**Rattus norvegicus Dctn1 (Dynactin subunit 1)**

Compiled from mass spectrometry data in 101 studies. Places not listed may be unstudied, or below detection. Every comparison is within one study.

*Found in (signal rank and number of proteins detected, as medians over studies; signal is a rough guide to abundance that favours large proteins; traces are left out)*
- neurointermediate lobe of pituitary | #140 of 7400 (2 studies, 130 to 150)
- cultured neuronal cells | #210 of 6300 (1 study)
- lateral septum | #220 of 3800 (1 study)
- spermatocytes | #240 of 4300 (1 study)
- spermatids | #250 of 4200 (1 study)
- medial prefrontal cortex | #260 of 4500 (1 study)
- oligodendrocyte precursor cells | #240 of 3400 (1 study)
- medial amygdala | #300 of 4500 (1 study)
- hippocampus | #310 of 4200 (10 studies, middle half 180 to 360)
- cortical neurons | #280 of 3300 (2 studies, 170 to 380)
- frontal cortex | #420 of 5800 (2 studies, 280 to 560)
- INS-1 832/13 cells | #330 of 3200 (1 study)
- astrocytes | #360 of 3700 (1 study)
- cardiomyocyte-neuron co-culture | #300 of 2500 (1 study)
- left atrium | #450 of 5600 (1 study)
- right atrium | #460 of 5700 (1 study)
- neocortex | #350 of 3300 (1 study)
- INS-1 cells | #430 of 5000 (1 study)
- INS-1E cells | #490 of 6300 (2 studies, 180 to 790)
- RCS cells | #400 of 3400 (1 study)
- R28 cells | #500 of 4200 (1 study)
- C6 cells | #280 of 1300 (1 study)
- right ventricle | #560 of 5300 (1 study)
- cardiac fibroblasts | #440 of 2800 (1 study)
- left ventricle | #620 of 5400 (1 study)
- Sertoli cells | #590 of 4400 (1 study)
- thymus | #590 of 3800 (1 study)
- cardiomyocytes | #570 of 3500 (4 studies, 240 to 920)
- primitive heart tube | #830 of 7100 (1 study)
- cerebellar white matter | #720 of 4900 (1 study)
- brain | #570 of 3000 (8 studies, middle half 410 to 820)
- heart primordium | #900 of 7200 (1 study)
- NR8383 macrophages | #400 of 1300 (1 study)
- spinal dorsal horn | #460 of 1700 (1 study)
- cerebellum molecular layer | #830 of 5100 (1 study)
- heart left ventricle | #670 of 3300 (4 studies, 390 to 1400)
- nucleus accumbens | #950 of 5900 (2 studies, 260 to 1600)
- cochlea | #560 of 2000 (1 study)
- spinal cord | #970 of 5500 (4 studies, 480 to 1300)
- heart ventricle | #650 of 2100 (1 study)
- trigeminal ganglion | #980 of 4800 (1 study)
- PC12 cells | #850 of 3600 (3 studies, 520 to 1500)
- skin | #400 of 780 (1 study)
- NR8383 cells | #950 of 3700 (2 studies, 420 to 1500)
- atrial cardiomyocytes | #1100 of 4400 (1 study)
- retina | #460 of 690 (1 study)
- colon | #760 of 1800 (1 study)
- bone marrow mesenchymal stromal cells | #1600 of 7300 (1 study)
- lung | #1300 of 5100 (3 studies, 1100 to 1300)
- prostate | #1200 of 3900 (1 study)
- kidney tubules | #1500 of 5900 (1 study)
- heart | #1200 of 3100 (12 studies, middle half 890 to 1200)
- glomerulus | #1700 of 6200 (1 study)
- testis | #1200 of 3000 (4 studies, 1100 to 1500)
- submandibular gland | #1500 of 4700 (1 study)
- spleen | #1300 of 2600 (1 study)
- kidney | #1600 of 4000 (6 studies, 990 to 2100)
- liver | #1700 of 3500 (8 studies, middle half 1500 to 1900)
- skeletal muscle | #1800 of 3400 (1 study)
- cerebral cortex | #2000 of 3900 (1 study)

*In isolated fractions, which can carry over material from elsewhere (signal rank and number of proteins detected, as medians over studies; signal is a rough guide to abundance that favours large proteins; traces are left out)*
- cultured neurons, membranes | #53 of 2300 (1 study)
- hippocampus, synaptoneurosomes | #160 of 3800 (1 study)
- brain, synaptic vesicles | #220 of 3200 (1 study)
- frontal cortex, synaptosomes | #340 of 6700 (1 study)
- INS-1E cells, cytoplasm | #350 of 6800 (1 study)
- prefrontal cortex, synaptosomes | #260 of 1800 (1 study)
- spermatids, manchette | #290 of 1700 (1 study)
- striatum, membranes | #360 of 2400 (1 study)
- L6 myoblasts, membranes | #610 of 6200 (1 study)
- cardiomyocytes, membranes and myofilaments | #380 of 1500 (1 study)
- INS-1E cells, nucleus | #1100 of 9300 (1 study)
- right ventricle, mitochondria | #700 of 2500 (1 study)
- INS-1E cells, membranes | #1700 of 9300 (1 study)

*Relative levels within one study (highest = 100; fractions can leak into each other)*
- brain 100, testis 50, lung 45, kidney 32, down to liver 15
- fractions of INS-1E cells: cytoplasm 100, whole 30, nucleus 29, membranes 11

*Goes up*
- 7-day myotubes vs undifferentiated myoblasts [membrane-enriched fraction of rat L6 myoblast cell line differentiated into myotubes]: 1.5× (n=3)

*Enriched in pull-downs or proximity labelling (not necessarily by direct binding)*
- biotinylated (+H2O2) vs non-activated (-H2O2) Cavβ2b-APEX2 pull-down [streptavidin pull-downs from adult rat cardiomyocytes expressing Cavβ2b-V5-APEX2, treated with biotin-phenol]: quantified only in with H2O2 (n=3)

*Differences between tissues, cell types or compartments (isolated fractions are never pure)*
- brain vs liver [Rattus norvegicus]: 3× higher (n=3)
- cytoplasm vs total lysate [Rattus norvegicus INS-1E cells]: 2.5× higher (n=3)
- membrane fraction vs total lysate [Rattus norvegicus INS-1E cells]: 3.2× lower (n=3)
- liver vs brain [Rattus norvegicus]: 7.2× lower (n=8, technical repeats)
- testis vs liver, both fresh frozen [Rattus norvegicus]: 5.9× higher (n=4)
- testis vs kidney [Rattus norvegicus]: 1.5× higher (n=4)
- testis vs liver [Rattus norvegicus]: 2× higher (n=3)